## Arabidopsis thaliana CHI-B, Basic endochitinase B [P19171]

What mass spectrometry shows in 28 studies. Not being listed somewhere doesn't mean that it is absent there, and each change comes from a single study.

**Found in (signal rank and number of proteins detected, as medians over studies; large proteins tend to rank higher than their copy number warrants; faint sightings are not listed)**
- root [rank 300 of 4800 (7 studies, 48 to 2300)]
- cultured cells [rank 1100 of 5100 (2 studies, 590 to 1700)]
- whole plant [rank 1500 of 4800 (4 studies, 1200 to 6000)]
- cell suspension culture [rank 1700 of 4800 (1 study)]
- seedling [rank 1900 of 4900 (11 studies, middle half 1300 to 2200)]
- seedling (Arabidopsis thaliana with Actinacidiphila bryophytorum) [rank 1600 of 2400 (1 study)]
- seedling (Arabidopsis thaliana with Actinacidiphila cocklensis) [rank 1600 of 2400 (1 study)]
- seed [rank 5300 of 7800 (1 study)]

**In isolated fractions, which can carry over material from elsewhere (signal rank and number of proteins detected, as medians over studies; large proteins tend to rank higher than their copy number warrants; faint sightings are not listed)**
- leaf apoplast, apoplastic fluid (Arabidopsis thaliana with Albugo candida) [rank 170 of 2000 (1 study)]

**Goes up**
- Albugo candida Nc2 infection (10 days) vs uninfected — apoplastic fluid from leaves of Arabidopsis thaliana — 28x (n=3)
- ctu2 mutant vs wild type — roots of 15-day-old Arabidopsis thaliana seedlings — 1.7x (n=6)
- gun1-101 clpc1 double mutant (20 days) vs wild type (11 days) — seedlings of Arabidopsis thaliana Col-0 — quantified only in gun1 clpc1 double (n=3)
- var1-1 mutant vs wild type, under cold stress at 12 °C — whole Arabidopsis thaliana plants — 1.6x (n=3)
- ctu2 mutant vs wild type — shoots of 15-day-old Arabidopsis thaliana seedlings — 1.6x (n=6)
- light-grown vs dark-grown — Arabidopsis thaliana cell suspension cultures — 2.3x (n=4)
- carbon starvation vs control with carbon — Arabidopsis thaliana Col-0 plants — 2.8x (n=4)
- nitrogen starvation vs control with nitrogen — Arabidopsis thaliana Col-0 plants — 3.3x (n=4)
- nitrogen starvation vs control with nitrogen, in atg5 knockout — Arabidopsis thaliana plants — 2.3x (n=4)
- carbon starvation vs control with carbon, in atg7 knockout — Arabidopsis thaliana plants — 1.5x (n=4); this study has 3 more such comparisons

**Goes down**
- phosphate vs phosphate-starved — Arabidopsis thaliana suspension cell cultures — 5.2x (n=4)
- phosphite vs phosphate-starved — Arabidopsis thaliana suspension cell cultures — 6.7x (n=4)